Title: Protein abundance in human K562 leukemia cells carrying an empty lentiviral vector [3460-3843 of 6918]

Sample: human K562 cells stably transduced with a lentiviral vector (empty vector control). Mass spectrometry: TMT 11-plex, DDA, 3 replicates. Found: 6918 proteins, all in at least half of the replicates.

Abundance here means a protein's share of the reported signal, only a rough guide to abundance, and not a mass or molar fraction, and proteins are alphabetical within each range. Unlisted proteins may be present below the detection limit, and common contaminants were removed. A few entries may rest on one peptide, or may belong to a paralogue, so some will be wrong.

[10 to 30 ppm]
- AAMDC – Mth938 domain-containing protein
- ABCC4 – ATP-binding cassette sub-family C member 4
- AGO1 – Protein argonaute-1
- AGPAT1 – 1-acyl-sn-glycerol-3-phosphate acyltransferase alpha
- AGPAT5 – 1-acyl-sn-glycerol-3-phosphate acyltransferase epsilon
- AIFM2 – Ferroptosis suppressor protein 1
- AKAP1 – A-kinase anchor protein 1, mitochondrial
- ALAD – Delta-aminolevulinic acid dehydratase
- ALG1 – Chitobiosyldiphosphodolichol beta-mannosyltransferase
- ALG5 – Dolichyl-phosphate beta-glucosyltransferase
- ALKBH5 – RNA demethylase ALKBH5
- AMMECR1 – Nuclear protein AMMECR1
- AMOTL1 – Angiomotin-like protein 1
- AMPD3 – AMP deaminase 3
- ANKS1A – Ankyrin repeat and SAM domain-containing protein 1A
- ARFGAP3 – ADP-ribosylation factor GTPase-activating protein 3
- ARHGAP35 – Rho GTPase-activating protein 35
- ARHGAP5 – Rho GTPase-activating protein 5
- ARIH1 – E3 ubiquitin-protein ligase ARIH1
- ARIH2 – E3 ubiquitin-protein ligase ARIH2
- ARMCX3 – Armadillo repeat-containing X-linked protein 3
- ATG9A – Autophagy-related protein 9A
- BAG3 – BAG family molecular chaperone regulator 3
- BAIAP2L1 – BAR/IMD domain-containing adapter protein 2-like 1
- BAK1 – Bcl-2 homologous antagonist/killer
- BCR – Breakpoint cluster region protein
- BICD2 – Protein bicaudal D homolog 2
- BNIP1 – Vesicle transport protein SEC20
- BRAT1 – Integrator complex assembly factor BRAT1
- BRCC3 – Lys-63-specific deubiquitinase BRCC36
- BRD2 – Bromodomain-containing protein 2
- BUB1 – Mitotic checkpoint serine/threonine-protein kinase BUB1
- BUD23 – 18S rRNA (guanine-N(7))-methyltransferase
- C2CD5 – C2 domain-containing protein 5
- CASC3 – Protein CASC3
- CBX8 – Chromobox protein homolog 8
- CCDC12 – Coiled-coil domain-containing protein 12
- CD2BP2 – CD2 antigen cytoplasmic tail-binding protein 2
- CD63 – CD63 antigen
- CD81 – CD81 antigen
- CDC40 – Pre-mRNA-processing factor 17
- CDC42BPB – Serine/threonine-protein kinase MRCK beta
- CDCA2 – Cell division cycle-associated protein 2
- CDK11B – Cyclin-dependent kinase 11B
- CDK12 – Cyclin-dependent kinase 12
- CDK5RAP1 – Mitochondrial tRNA methylthiotransferase CDK5RAP1
- CDK8 – Cyclin-dependent kinase 8
- CDKN2AIP – CDKN2A-interacting protein
- CEP290 – Centrosomal protein of 290 kDa
- CEP85 – Centrosomal protein of 85 kDa
- CEP97 – Centrosomal protein of 97 kDa
- CERS6 – Ceramide synthase 6
- CHAF1A – Chromatin assembly factor 1 subunit A
- CHMP7 – Charged multivesicular body protein 7
- CIAO2A – Cytosolic iron-sulfur assembly component 2A
- CINP – Cyclin-dependent kinase 2-interacting protein
- CLCN3 – H(+)/Cl(-) exchange transporter 3
- CLCN7 – H(+)/Cl(-) exchange transporter 7
- CLPTM1L – Lipid scramblase CLPTM1L
- CLSPN – Claspin
- COG8 – Conserved oligomeric Golgi complex subunit 8
- COMMD10 – COMM domain-containing protein 10
- COMMD9 – COMM domain-containing protein 9
- COQ8A – Atypical kinase COQ8A, mitochondrial
- CORO2A – Coronin-2A
- CPD – Carboxypeptidase D
- CPT1A – Carnitine O-palmitoyltransferase 1, liver isoform
- CREG1 – Protein CREG1
- CTDSPL2 – CTD small phosphatase-like protein 2
- CTU2 – Cytoplasmic tRNA 2-thiolation protein 2
- CUX1 – Homeobox protein cut-like 1
- CYP20A1 – Cytochrome P450 20A1
- DBT – Lipoamide acyltransferase component of branched-chain alpha-keto acid dehydrogenase complex, mitochondrial
- DCAF8 – DDB1- and CUL4-associated factor 8
- DCP1A – mRNA-decapping enzyme 1A
- DDX31 – ATP-dependent DNA helicase DDX31
- DECR2 – Peroxisomal 2,4-dienoyl-CoA reductase [(3E)-enoyl-CoA-producing]
- DESI1 – Desumoylating isopeptidase 1
- DHPS – Deoxyhypusine synthase
- DHRS3 – Short-chain dehydrogenase/reductase 3
- DHX37 – Probable ATP-dependent RNA helicase DHX37
- DICER1 – Endoribonuclease Dicer
- DNA2 – DNA replication ATP-dependent helicase/nuclease DNA2
- DNAJC21 – DnaJ homolog subfamily C member 21
- DNAJC5 – DnaJ homolog subfamily C member 5
- DNM1 – Dynamin-1
- DPH2 – 2-(3-amino-3-carboxypropyl)histidine synthase subunit 2
- DSN1 – Kinetochore-associated protein DSN1 homolog
- DTD1 – D-aminoacyl-tRNA deacylase 1
- DTL – Denticleless protein homolog
- DUSP12 – Dual specificity protein phosphatase 12
- EARS2 – Nondiscriminating glutamyl-tRNA synthetase EARS2, mitochondrial
- EEF2K – Eukaryotic elongation factor 2 kinase
- EHBP1L1 – EH domain-binding protein 1-like protein 1
- EHD2 – EH domain-containing protein 2
- EHD4 – EH domain-containing protein 4
- EHMT1 – Histone-lysine N-methyltransferase EHMT1
- EIF2AK4 – eIF-2-alpha kinase GCN2
- EIF4G3 – Eukaryotic translation initiation factor 4 gamma 3
- ELMO2 – Engulfment and cell motility protein 2
- ELMOD2 – ELMO domain-containing protein 2
- EMC4 – ER membrane protein complex subunit 4
- ENDOD1 – Endonuclease domain-containing 1 protein
- EP300 – Histone acetyltransferase p300
- ERI3 – ERI1 exoribonuclease 3
- ERLIN1 – Erlin-1
- ESS2 – Splicing factor ESS-2 homolog
- EXO1 – Exonuclease 1
- EXOC8 – Exocyst complex component 8
- FAM136A – Protein FAM136A
- FANCB – Fanconi anemia group B protein
- FAR1 – Fatty acyl-CoA reductase 1
- FBXO4 – F-box only protein 4
- FBXO6 – F-box only protein 6
- FIBP – Acidic fibroblast growth factor intracellular-binding protein
- FIGNL1 – Fidgetin-like protein 1
- FNBP4 – Formin-binding protein 4
- FNTB – Protein farnesyltransferase subunit beta
- FOXJ3 – Forkhead box protein J3
- FOXK1 – Forkhead box protein K1
- FUNDC1 – FUN14 domain-containing protein 1
- GAK – Cyclin-G-associated kinase
- GALC – Galactocerebrosidase
- GATAD2B – Transcriptional repressor p66-beta
- GATC – Glutamyl-tRNA(Gln) amidotransferase subunit C, mitochondrial
- GBP5 – Guanylate-binding protein 5
- GDPD1 – Lysophospholipase D GDPD1
- GGA1 – ADP-ribosylation factor-binding protein GGA1
- GGA3 – ADP-ribosylation factor-binding protein GGA3
- GK – Glycerol kinase
- GMIP – GEM-interacting protein
- GOLGA5 – Golgin subfamily A member 5
- GOLGA7 – Golgin subfamily A member 7
- GOLPH3 – Golgi phosphoprotein 3
- GOLPH3L – Golgi phosphoprotein 3-like
- GPATCH4 – G patch domain-containing protein 4
- GPATCH8 – G patch domain-containing protein 8
- GSPT2 – Eukaryotic peptide chain release factor GTP-binding subunit ERF3B
- GSTCD – Glutathione S-transferase C-terminal domain-containing protein
- GSTM4 – Glutathione S-transferase Mu 4
- GSTZ1 – Maleylacetoacetate isomerase
- GTF2E1 – General transcription factor IIE subunit 1
- H2AC4 – Histone H2A type 1-B/E
- H3C15 – Histone H3.2
- HAUS4 – HAUS augmin-like complex subunit 4
- HDDC3 – Guanosine-3',5'-bis(diphosphate) 3'-pyrophosphohydrolase MESH1
- HEPH – Hephaestin
- HERC1 – Probable E3 ubiquitin-protein ligase HERC1
- HERC2 – E3 ubiquitin-protein ligase HERC2
- HLCS – Biotin--protein ligase
- HOXB9 – Homeobox protein Hox-B9
- HS1BP3 – HCLS1-binding protein 3
- HSD17B12 – Very-long-chain 3-oxoacyl-CoA reductase
- HUS1 – Checkpoint protein HUS1
- ICAM1 – Intercellular adhesion molecule 1
- ICMT – Protein-S-isoprenylcysteine O-methyltransferase
- INPP5K – Inositol polyphosphate 5-phosphatase K
- INTS10 – Integrator complex subunit 10
- INTS11 – Integrator complex subunit 11
- INTS4 – Integrator complex subunit 4
- INTS9 – Integrator complex subunit 9
- ISOC2 – Isochorismatase domain-containing protein 2
- ITSN2 – Intersectin-2
- KAT8 – Histone acetyltransferase KAT8
- KDM5C – Lysine-specific demethylase 5C
- KDM6A – Lysine-specific demethylase 6A
- KIAA2013 – Uncharacterized protein KIAA2013
- KIF21A – Kinesin-like protein KIF21A
- KIF23 – Kinesin-like protein KIF23
- KIF5A – Kinesin heavy chain isoform 5A
- KPNA1 – Importin subunit alpha-5
- L2HGDH – L-2-hydroxyglutarate dehydrogenase, mitochondrial
- LANCL2 – LanC-like protein 2
- LAPTM5 – Lysosomal-associated transmembrane protein 5
- LENG8 – Leukocyte receptor cluster member 8
- LIG4 – DNA ligase 4
- LPCAT2 – Lysophosphatidylcholine acyltransferase 2
- LRCH3 – DISP complex protein LRCH3
- LRRC57 – Leucine-rich repeat-containing protein 57
- LSM14B – Protein LSM14 homolog B
- MAD1L1 – Mitotic spindle assembly checkpoint protein MAD1
- MAN2B1 – Lysosomal alpha-mannosidase
- MAP1A – Microtubule-associated protein 1A
- MAP3K20 – Mitogen-activated protein kinase kinase kinase 20
- MARCHF5 – E3 ubiquitin-protein ligase MARCHF5
- MCAT – Malonyl-CoA-acyl carrier protein transacylase, mitochondrial
- MCM3AP – Germinal-center associated nuclear protein
- MED17 – Mediator of RNA polymerase II transcription subunit 17
- METTL2B – tRNA N(3)-cytidine methyltransferase METTL2B
- METTL3 – N(6)-adenosine-methyltransferase catalytic subunit METTL3
- MGA – MAX gene-associated protein
- MGST2 – Microsomal glutathione S-transferase 2
- MINDY3 – Ubiquitin carboxyl-terminal hydrolase MINDY-3
- MINPP1 – Multiple inositol polyphosphate phosphatase 1
- MIOS – GATOR2 complex protein MIOS
- MIS12 – Protein MIS12 homolog
- MME – Neprilysin
- MON1B – Vacuolar fusion protein MON1 homolog B
- MPC1 – Mitochondrial pyruvate carrier 1
- MPHOSPH6 – M-phase phosphoprotein 6
- MRPL27 – Large ribosomal subunit protein bL27m
- MRPL33 – Large ribosomal subunit protein bL33m
- MSH3 – DNA mismatch repair protein Msh3
- MT-ATP6 – ATP synthase F(0) complex subunit a
- MT-ND5 – NADH-ubiquinone oxidoreductase chain 5
- MTERF3 – Transcription termination factor 3, mitochondrial
- MTFP1 – Mitochondrial fission process protein 1
- MYCBP – c-Myc-binding protein
- NAA20 – N-alpha-acetyltransferase 20
- NAB2 – NGFI-A-binding protein 2
- NARF – Nuclear prelamin A recognition factor
- NAT14 – Probable N-acetyltransferase 14
- NCAPG2 – Condensin-2 complex subunit G2
- NCKAP1L – Nck-associated protein 1-like
- NCOA5 – Nuclear receptor coactivator 5
- NCOR1 – Nuclear receptor corepressor 1
- NDRG2 – Protein NDRG2
- NDUFAF3 – NADH dehydrogenase [ubiquinone] 1 alpha subcomplex assembly factor 3
- NEDD4 – E3 ubiquitin-protein ligase NEDD4
- NEU1 – Sialidase-1
- NF1 – Neurofibromin
- NME3 – Nucleoside diphosphate kinase 3
- NOP9 – Nucleolar protein 9
- NOPCHAP1 – NOP protein chaperone 1
- NPC1 – NPC intracellular cholesterol transporter 1
- NRBF2 – Nuclear receptor-binding factor 2
- NUDT1 – Oxidized purine nucleoside triphosphate hydrolase
- NUDT9 – ADP-ribose pyrophosphatase, mitochondrial
- ODR4 – Protein odr-4 homolog
- OFD1 – Centriole and centriolar satellite protein OFD1
- ORC1 – Origin recognition complex subunit 1
- OS9 – Protein OS-9
- OSBPL6 – Oxysterol-binding protein-related protein 6
- OXNAD1 – Oxidoreductase NAD-binding domain-containing protein 1
- PALS2 – Protein PALS2
- PC – Pyruvate carboxylase, mitochondrial
- PCYOX1L – Prenylcysteine oxidase 1-like
- PCYT1A – Choline-phosphate cytidylyltransferase A
- PFKFB4 – 6-phosphofructo-2-kinase/fructose-2,6-bisphosphatase 4
- PHLDB1 – Pleckstrin homology-like domain family B member 1
- PI4K2A – Phosphatidylinositol 4-kinase type 2-alpha
- PI4KB – Phosphatidylinositol 4-kinase beta
- PIGK – GPI-anchor transamidase
- PIH1D1 – PIH1 domain-containing protein 1
- PIK3CB – Phosphatidylinositol 4,5-bisphosphate 3-kinase catalytic subunit beta isoform
- PIK3CG – Phosphatidylinositol 4,5-bisphosphate 3-kinase catalytic subunit gamma isoform
- PIK3R2 – Phosphatidylinositol 3-kinase regulatory subunit beta
- PIN4 – Peptidyl-prolyl cis-trans isomerase NIMA-interacting 4
- PIR – Pirin
- PISD – Phosphatidylserine decarboxylase proenzyme, mitochondrial
- PLCH1 – 1-phosphatidylinositol 4,5-bisphosphate phosphodiesterase eta-1
- PLXNA1 – Plexin-A1
- PMF1 – Polyamine-modulated factor 1
- PMS2 – Mismatch repair endonuclease PMS2
- PNISR – Arginine/serine-rich protein PNISR
- POGZ – Pogo transposable element with ZNF domain
- POLE2 – DNA polymerase epsilon subunit 2
- POLG2 – DNA polymerase subunit gamma-2
- POLR1D – Protein POLR1D, isoform 2
- POLR3E – DNA-directed RNA polymerase III subunit RPC5
- POP4 – Ribonuclease P protein subunit p29
- PPIAL4G – Peptidyl-prolyl cis-trans isomerase A-like 4G
- PPIL4 – Peptidyl-prolyl cis-trans isomerase-like 4
- PPM1A – Protein phosphatase 1A
- PPP1R2 – Protein phosphatase inhibitor 2
- PPP3R1 – Calcineurin subunit B type 1
- PPP4R3B – Serine/threonine-protein phosphatase 4 regulatory subunit 3B
- PRKAB1 – 5'-AMP-activated protein kinase subunit beta-1
- PRKCD – Protein kinase C delta type
- PRMT6 – Protein arginine N-methyltransferase 6
- PRPF39 – Pre-mRNA-processing factor 39
- PTGR2 – Prostaglandin reductase 2
- PUS7L – Pseudouridylate synthase PUS7L
- QSOX2 – Sulfhydryl oxidase 2
- RAB28 – Ras-related protein Rab-28
- RAB31 – Ras-related protein Rab-31
- RAB5B – Ras-related protein Rab-5B
- RAB6D – Ras-related protein Rab-6D
- RAB8B – Ras-related protein Rab-8B
- RABIF – Guanine nucleotide exchange factor MSS4
- RELCH – RAB11-binding protein RELCH
- RHAG – Ammonium transporter Rh type A
- RICTOR – Rapamycin-insensitive companion of mTOR
- RILP – Rab-interacting lysosomal protein
- RIOK2 – Serine/threonine-protein kinase RIO2
- RIOK3 – Serine/threonine-protein kinase RIO3
- RMND5A – E3 ubiquitin-protein transferase RMND5A
- RNF113A – E3 ubiquitin-protein ligase RNF113A
- RPRD2 – Regulation of nuclear pre-mRNA domain-containing protein 2
- RPS19BP1 – Active regulator of SIRT1
- RPUSD3 – Mitochondrial mRNA pseudouridine synthase RPUSD3
- RREB1 – Ras-responsive element-binding protein 1
- RSBN1L – Lysine-specific demethylase RSBN1L
- RTN2 – Reticulon-2
- RUFY1 – RUN and FYVE domain-containing protein 1
- RWDD4 – RWD domain-containing protein 4
- SATB2 – DNA-binding protein SATB2
- SCRN3 – Secernin-3
- SDHD – Succinate dehydrogenase [ubiquinone] cytochrome b small subunit, mitochondrial
- SEC24B – Protein transport protein Sec24B
- SENP6 – Sentrin-specific protease 6
- SEPHS2 – Selenide, water dikinase 2
- SETD2 – Histone-lysine N-methyltransferase SETD2
- SH3BGRL2 – SH3 domain-binding glutamic acid-rich-like protein 2
- SIL1 – Nucleotide exchange factor SIL1
- SKP2 – S-phase kinase-associated protein 2
- SLC12A2 – Solute carrier family 12 member 2
- SLC25A40 – Mitochondrial glutathione transporter SLC25A40
- SLC2A3 – Solute carrier family 2, facilitated glucose transporter member 3
- SLC52A2 – Solute carrier family 52, riboflavin transporter, member 2
- SLC6A6 – Sodium- and chloride-dependent taurine transporter
- SMG1 – Serine/threonine-protein kinase SMG1
- SNCA – Alpha-synuclein
- SNIP1 – Smad nuclear-interacting protein 1
- SNX17 – Sorting nexin-17
- SOAT1 – Sterol O-acyltransferase 1
- SP1 – Transcription factor Sp1
- SPR – Sepiapterin reductase
- SPRYD4 – SPRY domain-containing protein 4
- SPTY2D1 – Protein SPT2 homolog
- SSU72 – RNA polymerase II subunit A C-terminal domain phosphatase SSU72
- ST3GAL2 – CMP-N-acetylneuraminate-beta-galactosamide-alpha-2,3-sialyltransferase 2
- STAM2 – Signal transducing adapter molecule 2
- STRN4 – Striatin-4
- STX5 – Syntaxin-5
- STX8 – Syntaxin-8
- SUN2 – SUN domain-containing protein 2
- TAF1 – Transcription initiation factor TFIID subunit 1
- TAF2 – Transcription initiation factor TFIID subunit 2
- TAF7 – Transcription initiation factor TFIID subunit 7
- TBC1D10B – TBC1 domain family member 10B
- TBC1D22B – TBC1 domain family member 22B
- TBC1D9B – TBC1 domain family member 9B
- TBPL1 – TATA box-binding protein-like 1
- TERF2 – Telomeric repeat-binding factor 2
- TFAP4 – Transcription factor AP-4
- TIMM17B – Mitochondrial import inner membrane translocase subunit Tim17-B
- TIMM29 – Mitochondrial import inner membrane translocase subunit Tim29
- TIMM8A – Mitochondrial import inner membrane translocase subunit Tim8 A
- TLK1 – Serine/threonine-protein kinase tousled-like 1
- TMED7 – Transmembrane emp24 domain-containing protein 7
- TMEM14C – Transmembrane protein 14C
- TMEM245 – Transmembrane protein 245
- TMEM41A – Transmembrane protein 41A
- TMOD1 – Tropomodulin-1
- TNPO2 – Transportin-2
- TRAFD1 – TRAF-type zinc finger domain-containing protein 1
- TRAPPC11 – Trafficking protein particle complex subunit 11
- TRAPPC2L – Trafficking protein particle complex subunit 2-like protein
- TRIP4 – Activating signal cointegrator 1
- TRMT6 – tRNA (adenine(58)-N(1))-methyltransferase non-catalytic subunit TRM6
- TUBGCP3 – Gamma-tubulin complex component 3
- UAP1L1 – UDP-N-acetylhexosamine pyrophosphorylase-like protein 1
- UBE2G2 – Ubiquitin-conjugating enzyme E2 G2
- UBE2Z – Ubiquitin-conjugating enzyme E2 Z
- UQCC1 – Ubiquinol-cytochrome c reductase complex assembly factor 1
- URI1 – Unconventional prefoldin RPB5 interactor 1
- USP16 – Ubiquitin carboxyl-terminal hydrolase 16
- USP34 – Ubiquitin carboxyl-terminal hydrolase 34
- UXT – Protein UXT
- VAV1 – Proto-oncogene vav
- VIPAS39 – Spermatogenesis-defective protein 39 homolog
- VPS13C – Intermembrane lipid transfer protein VPS13C
- VPS26B – Vacuolar protein sorting-associated protein 26B
- VPS35L – VPS35 endosomal protein-sorting factor-like
- VPS39 – Vam6/Vps39-like protein
- VPS50 – Syndetin
- VPS52 – Vacuolar protein sorting-associated protein 52 homolog
- VRK2 – Serine/threonine-protein kinase VRK2
- VRK3 – Serine/threonine-protein kinase VRK3
- VWA5A – von Willebrand factor A domain-containing protein 5A
- WAC – WW domain-containing adapter protein with coiled-coil
- WASF2 – Actin-binding protein WASF2
- WDR6 – tRNA (34-2'-O)-methyltransferase regulator WDR6
- WIZ – Protein Wiz
- XRN1 – 5'-3' exoribonuclease 1
- YTHDC2 – 3'-5' RNA helicase YTHDC2
- ZC3H7B – Zinc finger CCCH domain-containing protein 7B
- ZCCHC17 – Zinc finger CCHC domain-containing protein 17
- ZFC3H1 – Zinc finger C3H1 domain-containing protein
- ZNF22 – Zinc finger protein 22
- ZNF24 – Zinc finger protein 24
- ZNF687 – Zinc finger protein 687
- ZNRD2 – Protein ZNRD2